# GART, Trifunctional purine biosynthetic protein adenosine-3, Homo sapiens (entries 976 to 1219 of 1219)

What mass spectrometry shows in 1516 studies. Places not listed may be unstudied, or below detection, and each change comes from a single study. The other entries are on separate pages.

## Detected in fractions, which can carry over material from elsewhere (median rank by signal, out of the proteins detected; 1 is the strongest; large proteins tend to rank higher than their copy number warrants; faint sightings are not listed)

  EBV B lymphoblastoid cells, cell surface | #640 of 2700 (1 study)
  HD-MB03 cells, nucleus | #570 of 2200 (1 study)
  fibroblasts, organelles | #1000 of 6700 (1 study)
  KOPN-8 cells, cell surface | #580 of 2100 (1 study)
  IMR-90 cells, soluble fraction | #1100 of 7100 (1 study)
  pancreatic cancer cell lines, nucleus | #680 of 2800 (1 study)
  COLO 205 cells, culture medium | #610 of 2200 (1 study)
  MDA-MB-231 cells, nucleus | #890 of 4600 (1 study)
  HIPEC cells, extracellular vesicles (Homo sapiens with Human betaherpesvirus 5) | #630 of 2300 (1 study)
  bronchial epithelial cells, mucus | #840 of 4000 (1 study)
  HT-29 cells, extracellular vesicles | #650 of 2300 (1 study)
  SUP-B15 cells, cell surface | #660 of 2300 (1 study)
  HIPEC cells, extracellular vesicles | #650 of 2200 (1 study)
  myotubes, culture medium | #710 of 2500 (1 study)
  A549 cells, late endosomes (Homo sapiens with Influenza A virus) | #1200 of 7200 (1 study)
  NCCIT cells, membranes | #830 of 3400 (1 study)
  IMR-90 cells, insoluble fraction | #1300 of 7300 (1 study)
  NCI-H358 tumoroids, extracellular matrix extract | #750 of 2500 (1 study)
  nasal epithelial cells, mucus | #940 of 4000 (1 study)
  HEK293T cells, lysosomes | #770 of 2600 (1 study)
  SW480 cells, culture medium | #940 of 3700 (2 studies, 660 to 1200)
  angular gyrus, sarkosyl-insoluble fraction | #1400 of 7500 (1 study)
  cerebral cortex, synaptoneurosomes | #1200 of 5400 (1 study)
  SH-SY5Y cells, plasma membrane | #1100 of 4600 (1 study)
  metastatic melanoma tissue, extracellular vesicles | #1300 of 6000 (1 study)
  HEK293 cells, mitochondria | #980 of 3400 (5 studies, 240 to 1700)
  IMR-5 cells, plasma membrane | #1200 of 4500 (1 study)
  virions (Zaire ebolavirus with Homo sapiens) | #1000 of 3300 (1 study)
  angular gyrus, Sarkosyl-soluble fraction | #1100 of 4000 (1 study)
  A549 cells, early endosomes (Homo sapiens with Influenza A virus) | #1500 of 7400 (1 study)
  NB-EBC1 cells, plasma membrane | #1300 of 5000 (1 study)
  NBL-S cells, plasma membrane | #1300 of 4800 (1 study)
  neuroblastoma xenograft, plasma membrane | #1300 of 4400 (1 study)
  iPSC-derived cardiac fibroblast matrix, decellularized extracellular matrix | #1500 of 5700 (1 study)

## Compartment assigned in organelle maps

  cytosol | U2OS cells, Flp-In 293 cells, HFFF2 cells, HEK293 cells, SGBS adipocytes, SGBS preadipocytes, THP-1 cells, iNeurons, HaCaT cells, iPSC-CMs, CFBE41o- cells, A549 cells

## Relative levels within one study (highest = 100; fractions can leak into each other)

  RERF-LC-KJ cells 100, PC-3 cells 63, ABC-1 cells 8
  induced pluripotent stem cells 100, neural progenitor cells 57, cortical neurons 46
  UT-7 cells 100, HEL92.1.7 cells 95, SET-2 cells 54, SIG-M5 cells 45, down to MM1 cells 23
  COR-L24 cells 100, KYSE-270 cells 65, TT cells 42, SU.86.86 cells 38
  MIA PaCa-2 cells 100, AsPC-1 cells 54, PL45 cells 47, Hs 766T cells 46
  2102Ep cells 100, embryonic stem cells 92, foreskin fibroblasts 41
  PLC/PRF/5 cells 100, Hep3B cells 85, HLF cells 70, HuH-6 cells 57, down to SNU-387 cells 26
  K562 cells 100, NCI-H2030 cells 67, SK-MEL-147 cells 66, A431 cells 56, down to MCF7 cells 26
  SW1990 cells 100, MIA PaCa-2 cells 72, PANC-1 cells 64, HPAC cells 49, down to AsPC-1 cells 31
  K562 cells 100, HEK293 cells 82, RKO cells 74, HepG2 cells 65, down to LNCaP cells 14
  PLC/PRF/5 cells 100, Hep3B cells 85, HLF cells 70, Huh-6 cells 58, down to SNU-387 cells 26
  PANC-1 cells 100, PANC-1 and stellate cell co-culture 87, pancreatic stellate cells 5
  PANC-1 cells 100, PANC-1 and stellate cell co-culture 97, pancreatic stellate cells 40
  NIH:OVCAR-3 cells 100, A2780 cells 63, CaOV3 cells 56, ES-2 cells 51, down to OVSAHO cells 37
  reticulocytes 100, bone marrow reticulocytes 91, red blood cells 6
  fractions of neural stem cells: cytosol 100, whole 85, nucleus 19
  fractions of HEK293T cells: whole 100, microsomes 78, REEP5-positive ER membrane vesicles 41
  fractions of MDA-MB-231 cells: blebbisomes 100, small extracellular vesicles 94, motile vesicles 80, large extracellular vesicles 36

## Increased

  PeS-9 (4 µM, 48 h) vs DMSO vehicle, in human 22Rv1 prostate cancer cells: 1.6-fold (n=3)
  EBV infection (2 days) vs uninfected, in primary B cells isolated from human peripheral blood and cultured: 1.7-fold (n=3)
  EBV infection (4 days) vs uninfected, in primary B cells isolated from human peripheral blood and cultured: 2.4-fold (n=3)
  EBV infection (7 days) vs uninfected, in primary B cells isolated from human peripheral blood and cultured: 2-fold (n=3)
  EBV infection (14 days) vs uninfected, in primary B cells isolated from human peripheral blood and cultured: 1.7-fold (n=3)
  EBV infection (28 days) vs uninfected, in primary B cells isolated from human peripheral blood and cultured: 1.5-fold (n=3)
  triple-negative breast tumor vs matched adjacent non-tumor tissue, in surgically resected breast tissue from patients with triple-negative breast cancer: 1.5-fold (n=9)
  SARS-CoV-2 infection (24 h) vs mock, in human Calu-3 cells: 1.6-fold (n=3)
  96 h after BCR stimulation vs before stimulation, in primary chronic lymphocytic leukemia B cells from peripheral blood of patients, cultured ex vivo: 1.6-fold (n=6)
  primary colorectal cancer tumour vs normal colon tissue, in formalin-fixed paraffin-embedded tissue from colorectal cancer patients: 1.6-fold (n=16)
  colorectal cancer tumor vs adjacent normal tissue, in colon tissue from colorectal cancer patients: 1.5-fold (n=45)
  colorectal adenocarcinoma vs matched benign colonic mucosa, in colorectal adenocarcinoma tissue of colorectal cancer patients vs colonic mucosa of colorectal cancer patients: 1.7-fold (n=15)
  toxic epidermal necrolysis vs healthy skin, in pan-cytokeratin-positive keratinocytes laser-microdissected from FFPE skin biopsies of people: 1.6-fold (n=5)
  invasive carcinoma vs FOXJ1-negative epithelium, in laser-microdissected epithelial cells from human fallopian tube lesions and high-grade serous carcinoma: 1.6-fold (n=6)
  heat shock vs control, in crude chromatin fraction of human HEK293 cells: 2.2-fold (n=3)
  heat shock followed by recovery vs control, in crude chromatin fraction of human HEK293 cells: 1.9-fold (n=3)
  Httex1 72Q-GFP vs GFP alone, in urea-soluble insoluble fraction of human HEK293 cells transfected with huntingtin exon 1 constructs: 7.6-fold (n=3)
  MG132 vs DMSO in cysteine-free medium, in human HEK293T cells: 2.3-fold (n=4)
  HNF4A DNA-binding domain deletion vs wild type, at day 16, in immature hepatocytes (day 16 of differentiation) derived from human embryonic stem cells: 1.6-fold (n=4)
  iPSC 201B7 vs parental dermal fibroblasts, in human induced pluripotent stem cells 201B7 vs human dermal fibroblasts HDF1388 in culture: 3.7-fold (n=3)
  lesional vs non-lesional skin of psoriasis patients, in laser-microdissected inner epidermis (excluding stratum corneum) of human skin biopsies: 1.7-fold (n=8)
  lesional psoriasis skin vs healthy control skin, in laser-microdissected inner epidermis (excluding stratum corneum) of human skin biopsies: 1.8-fold (n=8)
  IFNγ plus LPS (48 h) vs untreated, in macrophages differentiated from human induced pluripotent stem cells: 1.6-fold (n=3)
  chronic BRAF-inhibitor resistant vs parental, both DMSO-treated, in human K029A melanoma cells: 1.3-fold (n=3)
  ATP6V1E1 knockdown vs non-targeting control, in lysosomes isolated by Lyso-IP from human K562 CRISPRi cells (total lysosomal extract): 1.6-fold (n=3)
  imatinib-resistant ImR vs parental K562, both drug-free, in human K562 chronic myeloid leukemia cells and their imatinib-resistant derivative ImR: 1.5-fold (n=4)
  day 34 vs day 22 of differentiation, in kidney organoids differentiated from human induced pluripotent stem cells: 2.2-fold (n=3)
  TGFb1 (20 ng/ml, 5 h) vs untreated, both with SETDB1 knockdown, in conditioned medium of immortalized Duchenne muscular dystrophy human myotubes: 2.5-fold (n=3)
  signet ring carcinoma cells vs non-cancerous epithelial cells, in laser-microdissected cells from formalin-fixed prostate tissue of a patient with signet ring cell carcinoma: 2.5-fold (n=3)
  STAU1 knockdown vs control, in human RD embryonal rhabdomyosarcoma cells: 1.6-fold (n=3)
  48 h after enzymatic dissociation vs undissociated monolayer, in human induced pluripotent stem cell-derived retinal pigment epithelium monolayers: 1.6-fold (n=3)
  enlarged cells vs contact-inhibited cells, both in palbociclib for 6 days, in human RPE1 cells arrested in G1 with palbociclib: 1.4-fold (n=3)
  abrocitinib 4 weeks vs before treatment, lesional skin, in skin tape strips from adults with moderate-to-severe atopic dermatitis, abrocitinib arm: 1.6-fold (n=11)
  periprosthetic joint infection vs non-infectious arthroplasty failure, in sonicate fluid from arthroplasty components removed at revision surgery from people: 2.3-fold (n=24)
  TNF plus cycloheximide (4 h) vs before treatment, in culture supernatant of human THP-1 cells: 1.9-fold (n=4)

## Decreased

  interferon alpha (500 U/mL, 16 h) vs untreated, in eGFP-expressing cells, in human A549 cells with doxycycline-induced expression of a V5-tagged protein: 2.4-fold (n=3)
  adipogenic differentiation (14 days) vs undifferentiated, in human bone marrow-derived mesenchymal stromal cells expanded in culture: 1.9-fold (n=5)
  day 25 vs day 0 of differentiation, in human cerebral organoids derived from stem cells: 1.4-fold (n=4)
  day 43 vs day 0 of differentiation, in human cerebral organoids derived from stem cells: 1.3-fold (n=4)
  cortical organoids (BrainPhys medium) vs undifferentiated iPSCs, in 10-week cortical organoids differentiated from human induced pluripotent stem cells vs human induced pluripotent stem cells (UCLiOO017-A-1 line): 1.9-fold (n=3)
  conversion into adipocyte-like cells vs non-converted fibroblasts, in normal human dermal fibroblasts cultured in vitro: 1.6-fold (n=6)
  30 days of differentiation vs undifferentiated stem cells, in human neocortex-derived neuroepithelial stem cell cultures: 1.7-fold (n=3)
  60 days of differentiation vs undifferentiated stem cells, in human neocortex-derived neuroepithelial stem cell cultures: 2.5-fold (n=3)
  90 days of differentiation vs undifferentiated stem cells, in human neocortex-derived neuroepithelial stem cell cultures: 1.7-fold (n=3)
  120 days of differentiation vs undifferentiated stem cells, in human neocortex-derived neuroepithelial stem cell cultures: 1.9-fold (n=2)
  embryoid bodies vs iPSCs, in embryoid bodies differentiated from human hi12 iPSCs vs human hi12 induced pluripotent stem cells: 1.4-fold (n=3)
  embryoid body differentiation vs undifferentiated stem cells, in embryoid bodies differentiated from human H9 embryonic stem cells vs human H9 embryonic stem cells: 1.5-fold (n=3)
  embryoid body differentiation vs undifferentiated stem cells, in embryoid bodies differentiated from human HS980 embryonic stem cells vs human HS980 embryonic stem cells: 1.6-fold (n=3)
  cerebral amyloid angiopathy vs non-demented controls (Braak 0-3), in frontal cortex tissue homogenates from human donors: 1.5-fold (n=5)
  MRPS27 knockout vs wild type, in human HEK293 cells: 1.7-fold (n=4)
  MRPS31 knockout vs wild type, in human HEK293 cells: 1.6-fold (n=4)
  chronic heat stress 39 °C for 4 days vs 37 °C, wild type, in human HEK293T cells: 1.6-fold (n=3)
  MG132 (from 2 h after infection) vs no MG132, in vaccinia virus infection at 12 h, in human HFFF-TERT fibroblasts: 1.4-fold (n=3)
  induced hepatocytes vs iPSCs, both control, in induced hepatocytes differentiated from human iPSCs in culture vs human induced pluripotent stem cells: 4.4-fold (n=5)
  Ngn2-induced neurons (18 days) vs hiPSCs, in human hiPSC-derived Ngn2-induced neurons vs human hiPSCs: 2.9-fold (n=2)
  day 2 vs day 0 of neuronal differentiation, in H9 human embryonic stem cells differentiating into induced neurons by NGN2 induction: 1.3-fold (n=2)
  day 4 vs day 0 of neuronal differentiation, in H9 human embryonic stem cells differentiating into induced neurons by NGN2 induction: 1.8-fold (n=2)
  day 6 vs day 0 of neuronal differentiation, in H9 human embryonic stem cells differentiating into induced neurons by NGN2 induction: 2.1-fold (n=2)
  day 8 vs day 0 of neuronal differentiation, in H9 human embryonic stem cells differentiating into induced neurons by NGN2 induction: 2.2-fold (n=2); this study has 2 more such comparisons
  9 days of differentiation vs undifferentiated iPSCs, in human iPSC-derived NGN2-induced glial-free excitatory neurons (igNeurons) differentiated from iPSCs: 2.6-fold (n=3)
  day 40 neurons vs undifferentiated iPSCs, in human iPSC-derived NGN2-induced glial-free excitatory neurons (igNeurons) differentiated from iPSCs: 3.6-fold (n=3)
  day 7 of neuronal induction vs undifferentiated iPSCs, in human iPSC-derived cells carrying doxycycline-inducible NGN2, cultured feeder-free: 2-fold (n=3)
  day 14 of neuronal induction vs undifferentiated iPSCs, in human iPSC-derived cells carrying doxycycline-inducible NGN2, cultured feeder-free: 1.9-fold (n=3)
  day 60 vs day 5 of maturation, cTnC D65A mutant, in human iPSC-derived cardiomyocytes: 1.6-fold (n=3)
  iPSC-derived endothelial cells (day 21) vs undifferentiated iPSCs, in human iPSC-derived endothelial cells vs human induced pluripotent stem cells: 2.4-fold (n=3)
  day 17 of differentiation vs day 0, in human induced pluripotent stem cells differentiated into keratinocytes in culture: 2.4-fold (n=5)
  day 7 of neuronal differentiation vs undifferentiated iPSCs, in human KOLF2.1J iPSCs differentiated into neurons in culture: 2.2-fold (n=5)
  day 10 of neuronal differentiation vs undifferentiated iPSCs, in human KOLF2.1J iPSCs differentiated into neurons in culture: 2.3-fold (n=5)
  day 14 of neuronal differentiation vs undifferentiated iPSCs, in human KOLF2.1J iPSCs differentiated into neurons in culture: 2.3-fold (n=5)
  day 21 of neuronal differentiation vs undifferentiated iPSCs, in human KOLF2.1J iPSCs differentiated into neurons in culture: 2.2-fold (n=5)
  day 28 of neuronal differentiation vs undifferentiated iPSCs, in human KOLF2.1J iPSCs differentiated into neurons in culture: 2.1-fold (n=5)
  day 5 vs day 0 of doxycycline-induced NGN3 differentiation, in human NGN3-inducible iPSC-derived neurons (NGN3m line) differentiated in culture: 2-fold (n=3)
  day 4 of differentiation vs day 0 iPSCs, in human Ff-I01 iPSCs differentiated into hepatocyte-like cells in 2D culture: 1.7-fold (n=2)
  day 7 of differentiation vs day 0 iPSCs, in human Ff-I01 iPSCs differentiated into hepatocyte-like cells in 2D culture: 4.4-fold (n=3)
  day 9 of differentiation vs day 0 iPSCs, in human Ff-I01 iPSCs differentiated into hepatocyte-like cells in 2D culture: 5.2-fold (n=3)
  day 11 of differentiation vs day 0 iPSCs, in human Ff-I01 iPSCs differentiated into hepatocyte-like cells in 2D culture: 5.8-fold (n=3); this study has 3 more such comparisons
  apical-out suspension culture vs Matrigel culture, both in differentiation medium for 6 days, in human jejunal enteroids derived from adult stem cells: 1.6-fold (n=4)
  PMA vs untreated, in SNORD127-inactivated cells, in human K562 cells with SNORD127 gene inactivated: 1.7-fold (n=3)
  PMA vs untreated, in SNORD98-inactivated cells, in human K562 cells with SNORD98 gene inactivated: 1.6-fold (n=4)
  PMA vs untreated, in SNORD91A-inactivated cells, in human K562 cells with SNORD91A gene inactivated: 1.8-fold (n=4)
  differentiation day 3 (72 h) vs proliferating myoblasts (day -1), in immortalized human KM155C25 skeletal muscle satellite cells: 1.4-fold (n=3)
  differentiation day 4 (96 h) vs proliferating myoblasts (day -1), in immortalized human KM155C25 skeletal muscle satellite cells: 1.5-fold (n=3)
  10 nM R1881 vs ethanol vehicle, in human LNCaP cells grown in charcoal-stripped serum medium: 1.5-fold (n=3)
  day 15 of differentiation vs day 0, wild type, in human LUHMES cells differentiated towards neurons in culture: 2.7-fold (n=3)
  CL1-5 cell line vs CL1-0 cell line, in membrane proteins from human lung adenocarcinoma cell lines: 1.6-fold (n=3)
  TGF-β1 (10 days) vs untreated, in human MCF10A cells: 1.5-fold (n=2)
  palbociclib (7 days) vs DMSO, in serum-containing medium, in human MDA-MB-231 breast cancer cells: 1.4-fold (n=2)
  differentiation time point 10 vs time point 1, in human iPSC-derived patterned motor neurons: 2-fold (n=2)
  neural progenitor cells vs pluripotent stem cells, in neural progenitor cells differentiated from human induced pluripotent stem cells vs human induced pluripotent stem cells: 1.7-fold (n=6)
  day 21 neural stem cells vs day 0 iPSCs, in 3D neural stem cell spheroids derived from human SBAD2 iPSCs by neural induction vs human SBAD2 induced pluripotent stem cells: 1.7-fold (n=5)
  5 uM brequinar (24 h) vs DMSO, in human PaTu-8902 pancreatic cancer cells: 2.1-fold (n=3)
  500 nM brequinar (7 days) vs DMSO, in human PaTu-8902 pancreatic cancer cells: 1.6-fold (n=3)
  erythrocytes vs circulating reticulocytes, in human erythrocytes isolated from peripheral blood vs human circulating reticulocytes isolated from peripheral blood: 15-fold (n=4)
  day 3 vs day 0 of neuronal induction, 2D culture, in human ReNcell neural stem cells differentiated into neurons: 1.4-fold (n=2)
  day 8 vs day 0 of neuronal induction, 2D culture, in human ReNcell neural stem cells differentiated into neurons: 1.5-fold (n=2)
  retinoic acid (7 days) vs vehicle, in human SH-SY5Y neuroblastoma cells: 1.8-fold (n=3)
  differentiated vs undifferentiated, wild type, in human SH-SY5Y neuroblastoma cells: 2.1-fold (n=3)
  retinoic acid in 10% FBS for 6 days vs undifferentiated, in human SH-SY5Y neuroblastoma cells: 2.1-fold (n=3)
  retinoic acid then retinoic acid plus TPA in 10% FBS for 6 days vs undifferentiated, in human SH-SY5Y neuroblastoma cells: 2.1-fold (n=3)
  retinoic acid in 3% FBS for 6 days vs undifferentiated, in human SH-SY5Y neuroblastoma cells: 1.7-fold (n=3)
  retinoic acid then retinoic acid plus TPA in 3% FBS for 6 days vs undifferentiated, in human SH-SY5Y neuroblastoma cells: 1.6-fold (n=3)
  8 days vs 0 min of differentiation, in human pluripotent stem cells differentiating into cerebral organoids: 1.3-fold (n=4)
  FB23-2 (8 µM, 24 h) vs DMSO, in patient-derived SU-DIPGXIII diffuse midline glioma cells: 2.1-fold (n=3)
  oxaliplatin vs untreated, both with scramble siRNA, in human SW620 colorectal cancer cells: 3.2-fold (n=3)
  oxaliplatin vs untreated, both with OGT knockdown, in human SW620 colorectal cancer cells: 1.9-fold (n=3)
  Sertoli cell only syndrome vs obstructive azoospermia with normal spermatogenesis, in formalin-fixed paraffin-embedded testis biopsies from men with azoospermia: 1.7-fold (n=9)
  TNF plus cycloheximide (24 h) vs before treatment, in culture supernatant of human THP-1 cells: 2.2-fold (n=4)
  PMA-differentiated M0 macrophages vs undifferentiated THP-1 monocytes, in PMA-differentiated human THP-1 macrophages vs human THP-1 cells: 2.5-fold (n=3)
  TA shRNA knockdown vs no knockdown, both with doxycycline for 9 days, in human WaGa Merkel cell carcinoma cells: 1.8-fold (n=3)
  TA shRNA knockdown vs wild type (10 days), in human WaGa Merkel cell carcinoma cells: 1.9-fold (n=3)

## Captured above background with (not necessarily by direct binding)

  TRIM25-R54P vs no TRIM25 (knockout), 32 h after Sindbis virus infection, in TRIM25 co-immunoprecipitations from TRIM25-knockout human 293T cells with doxycycline-inducible TRIM25: quantified only in TRIM25 R54P (n=3)
  HA-ATL3 pull-down vs HA tag alone, mock-infected, in anti-HA pull-downs from human A549 cells constitutively expressing HA-tagged proteins: 2.4-fold (n=4)
  TCL1A antibody pull-down vs IgG isotype control, in immunoprecipitates from human chronic lymphocytic leukemia cells vs immunoprecipitates from human B-cell lysates: quantified only in CLL TCL1A IP (n=3)
  RP11-433J24.5 microprotein pull-down vs FLAG control, in anti-FLAG pull-downs from human cells expressing FLAG-tagged constructs: quantified only in RP11-433J24.5 bait (n=3)
  Sid bait pull-down vs resin without bait, untreated cells, in Sid-bait resin pull-downs from human cultured cells: quantified only in untreated, Sid (n=3)
  Sid bait pull-down vs resin without bait, monensin-treated cells, in Sid-bait resin pull-downs from human cultured cells: quantified only in monensin, Sid (n=3)
  45S rRNA FISH+ labeling vs control, in streptavidin pull-downs of biotinylated proteins from fixed human cultured cells: 2.2-fold (n=3)
  HUWE1 pull-down vs IgG control, HUWE1-WT cells, in immunoprecipitates from human HCT116 cells with the wild-type HUWE1 cysteine re-introduced at the endogenous locus: quantified only in WT HUWE1 IP (n=3)
  anti-p62 immunoprecipitation vs IgG control, trisomy 13 cells with bafilomycin A1, in immunoprecipitates from human HCT116 colon carcinoma cells: quantified only in 13/3 p62 BafA1 (n=4)
  PP1alpha pull-down vs GFP alone, in Strep-Tactin pull-downs from human HEK293 Flp-In T-REx cells stably expressing Strep-HA tagged bait proteins: 3-fold (n=3)
  APEX2-CFTR WT pull-down vs non-transfected cells, in streptavidin pull-downs of biotinylated proteins from human HEK293 cells: 4.4-fold (n=3)
  TurboID-SCAPER pull-down vs untagged cells, both with combretastatin A4, in streptavidin pull-downs of biotinylated proteins from human Flp-In T-REx HEK293 cells: quantified only in SCAPER CA4 (n=2)
  alkyne probe ABP816 pull-down vs DMSO, in streptavidin pull-downs of probe-labelled HEK293 cell lysate: 3.2-fold (n=3)
  HA-CCDC127 pull-down vs mock, both in FAM136A knockout cells, in anti-HA immunoprecipitates from human HEK293 Flp-In T-REx FAM136A knockout cells grown on glucose: 2.6-fold (n=4)
  HA-ACKR3 pull-down vs empty plasmid mock pull-down, in anti-HA pull-downs from human HEK293T cells transiently transfected with plasmid: 30-fold (n=3)
  anti-FLAG pull-down of 3xFLAG-RIPK2 vs IgG control pull-down, in immunoprecipitates from RIPK2-knockout human HEK293T cells transfected with RIPK2 constructs: 9.2-fold (n=4)
  anti-FLAG pull-down of cytoplasmic (NES) 3xFLAG-RIPK2 vs IgG control pull-down, in immunoprecipitates from RIPK2-knockout human HEK293T cells transfected with RIPK2 constructs: 9.6-fold (n=4)
  FLAG-YARS1 pull-down vs FLAG tag alone, in anti-FLAG pull-downs from human HEK293T cells transfected with FLAG-tagged YARS1 vs anti-FLAG pull-downs from human HEK293T cells transfected with FLAG tag only: quantified only in FLAG-YARS1 (n=3)
  HA-NS1 (F103/M106, G184) pull-down vs untransfected control, in anti-HA pull-downs from human HEK293T cells: 6.1-fold (n=4)
  full-length HA-NS1 (PR8, S103/I106, G184) pull-down vs untransfected control, in anti-HA pull-downs from human HEK293T cells: 3.8-fold (n=4)
  AIFM1-HA pull-down vs mock, in anti-HA pull-downs from human HEK293T AIFM1 knockout cells: 34-fold (n=4)
  BBS6-GFP pull-down vs GFP alone, in anti-GFP pull-downs from human HEK293T cells transfected with GFP constructs: quantified only in BBS6 bait (n=4)
  TRIM24 pull-down vs IgG, in RIME pull-downs from human MCF-7 cells: 3.2-fold (n=4)
  DDR1 pY484 phosphopeptide pull-down vs blocked beads, in pull-downs from a mixed lysate of human Jurkat, MCF-7, MV4-11 and SK-N-BE2 cells: 2.4-fold (n=14, technical repeats)
  biotin-labelled surface pull-down vs no-biotin control, in surface-biotinylated proteins from human NCH82 glioblastoma cells: quantified only in NCH82 biotin (n=3)
  StcE E447D pull-down vs unenriched lysate, in StcE E447D mucin pull-downs from human OVCAR-3 ovarian cancer cell lysate vs human OVCAR-3 ovarian cancer cell lysate: 11-fold (n=3)
  OB-b3 probe vs parent compound OB-b alone, in streptavidin-type (NeutrAvidin) enrichment of probe-labelled proteins from human SJSA-1 cells: quantified only in probe (n=4)
  biotin-labelled surface pull-down vs no-biotin control, in surface-biotinylated proteins from human U-87 MG glioblastoma cells: quantified only in U87 biotin (n=3)

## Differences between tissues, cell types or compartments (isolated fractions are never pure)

  embryonal carcinoma cells vs foreskin fibroblasts, in Homo sapiens: 2.4-fold higher (n=3)
  primary adipocytes vs stromal vascular fraction, in Homo sapiens: 1.6-fold higher (n=7)
  density fraction 4 (endo-lysosomal-enriched EVs) vs fraction 1 (plasma membrane-enriched EVs), in extracellular vesicles isolated by density gradient from postmortem brain tissue of individuals with Alzheimer's disease: 2-fold higher (n=8)
  immune-enriched vs tumor-enriched cellular neighborhood, in archival FFPE triple-negative breast cancer tissue, laser-microdissected cellular neighborhoods: 1.7-fold lower (n=4)
  cancer-associated fibroblasts vs cancer cell lines, in Homo sapiens: 2.1-fold lower (n=3)
  P3 subpopulation vs unfractionated bulk sEVs, in Homo sapiens cardiac progenitor cells extracellular vesicles: 1.5-fold higher (n=4)
  nucleus vs cytosol, resting cells, in Homo sapiens CD4+ T cells: 4.1-fold lower (n=3)
  membrane/organelle fraction vs cytosol, resting cells, in Homo sapiens CD4+ T cells: 3.8-fold lower (n=3)
  isolated cerebral vessels vs bulk cortical tissue, in cortical brain tissue of healthy adult humans: 3.4-fold lower (n=4)
  nucleus vs cytoplasm in mock-infected cells, in Homo sapiens cultured cells: 13-fold lower (n=4)
  supermeres vs extracellular vesicle pellet, 2D culture, in conditioned medium of human DiFi colorectal cancer cells: 2.6-fold lower (n=3)
  supermeres vs extracellular vesicle pellet, 3D culture, in conditioned medium of human DiFi colorectal cancer cells: 10-fold lower (n=3)
  embryonic stem cells vs foreskin fibroblasts, in Homo sapiens: 2.1-fold higher (n=3)
  fibroblasts vs embryonic stem cells, in Homo sapiens: 4.1-fold lower (n=3)
  fibroblasts vs iPSCs, in Homo sapiens: 1.5-fold lower (n=3)
  foreskin fibroblasts vs H9 embryonic stem cells, in Homo sapiens: 1.7-fold lower (n=3)
  foreskin fibroblasts vs HS980 embryonic stem cells, in Homo sapiens: 1.7-fold lower (n=3)
  nuclear vs cytoplasmic fraction, mock-infected, in Homo sapiens foreskin fibroblasts: 6.2-fold lower (n=3)
  nuclear fraction vs cytoplasmic fraction, in Homo sapiens HEK293F cells: 8-fold lower (n=4)
  microsomes vs cell lysate, in human HEK293T cells expressing cleavable epitope-tagged REEP5: 1.3-fold lower (n=3)
  Huh-7 Lunet hepatoma cells vs HEK293 cells, in Homo sapiens: 2.7-fold lower (n=4)
  KURAMOCHI vs NIHOVCAR3 cells, in Homo sapiens: 2-fold lower (n=6)
  liver sinusoidal endothelial cells vs hepatocytes, in Homo sapiens: 3.6-fold higher (n=3)
  low-density vs normal-density neutrophils, both from G-CSF-treated donors, in Homo sapiens: 2-fold higher (n=6)
  MCF-7 vs HEK293 cells, in Homo sapiens: 2.5-fold lower (n=3)
  nucleus vs whole cell input, in human neural stem cells: 3.7-fold lower (n=4)
  nucleus vs cytosol, in human neural stem cells: 5-fold lower (n=4)
  hSYN1::dTomato+ neurons vs SOX2::EGFP+ progenitors at day 40, in Homo sapiens: 1.3-fold lower (n=3)
  hSYN1::dTomato+ neurons vs SOX2::EGFP+ progenitors at day 60, in Homo sapiens: 1.3-fold lower (n=3)
  PC3 vs 22RV1 cells, both vehicle controls in full medium, in Homo sapiens: 2.4-fold higher (n=2)
  SCC-25 cells vs HSC-6 cells, in Homo sapiens: 3.4-fold lower (n=3)
  skull vs pelvis, in Homo sapiens: 1.6-fold lower (n=15)
  small membrane-bound remnants vs cell lysate, in human SW480 colorectal cancer cells: 1.6-fold higher (n=3)
  small extracellular vesicles vs cell lysate, in human SW620 colorectal cancer cells: 1.7-fold lower (n=3)
  extracellular vesicles vs whole cell lysate, in Homo sapiens trophectoderm stem cells: 1.6-fold higher (n=6)

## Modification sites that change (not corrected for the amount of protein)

  K20 acetylation (P22102): HDAC3 knockout with catalytically inactive HDAC3 vs wild type, in human HAP1 cells: 1.6-fold lower (n=3)
  K44 acetylation (P22102): HDAC3 knockout with catalytically inactive HDAC3 vs wild type, in human HAP1 cells: 1.5-fold lower (n=3)
  K852 acetylation (P22102): HDAC3 knockout with catalytically inactive HDAC3 vs wild type, in human HAP1 cells: 1.5-fold lower (n=3)
  K866 acetylation (P22102): HDAC3 knockout with catalytically inactive HDAC3 vs wild type, in human HAP1 cells: 1.8-fold lower (n=3)
  S625 phosphorylation (P22102): additional 10% serum (10 min) vs untreated, in human SU-DHL-4 cells: 7.5-fold lower (n=4)
  S796 phosphorylation (P22102): ionizing irradiation vs untreated, RNA-Bee lysis, in human U2OS osteosarcoma cells: 1.9-fold higher (n=3)
  S802 phosphorylation (P22102): HBSS starvation (1 h) vs fed DMEM, in human A549 cells: 2.2-fold higher (n=6)
  S802 phosphorylation (P22102): 30 min anti-IgM stimulation vs unstimulated, both with DMSO solvent, in human BL-2 Burkitt lymphoma cells: 2.3-fold higher (n=2)
  S802 phosphorylation (P22102): 10% serum (10 min) vs untreated, in human cardiac myocytes (HCM) in culture: 2.8-fold higher (n=4)
  S802 phosphorylation (P22102): 10% serum (10 min) vs untreated, in human DLD-1 cells: 3.4-fold higher (n=4)
  S802 phosphorylation (P22102): 10% serum (10 min) vs untreated, in human HaCaT cells: 17-fold higher (n=4)
  S802 phosphorylation (P22102): tamoxifen-resistant (TAMR) vs parental, both serum-starved and unstimulated, in human MCF7 breast cancer cells: 680-fold lower (n=3)
  S802 phosphorylation (P22102): 10% serum (10 min) vs untreated, in human ML-1 cells: 2-fold higher (n=4)
  S802 phosphorylation (P22102): cisplatin for 24 h vs untreated, V5-CT45 cells, in human OVCAR5 ovarian cancer cells: 3.1-fold lower (n=4)
  T817 phosphorylation (P22102): 10% serum (10 min) vs untreated, in human HaCaT cells: 8.4-fold higher (n=4)
  Y348 phosphorylation (P22102): imatinib-resistant ImR vs parental K562, both drug-free, in human K562 chronic myeloid leukemia cells and their imatinib-resistant derivative ImR: 3.1-fold higher (n=4)
  Y348 phosphotyrosine (P22102): pirtobrutinib vs DMSO in wild-type BTK cells, in human TMD8 lymphoma cells expressing BTK: 2.2-fold higher (n=2)
  Y348 tyrosine phosphorylation (P22102): CSK inhibitor (120 min) vs DMSO, in human TMD8 B-cell lymphoma cells: 1.9-fold higher (n=3)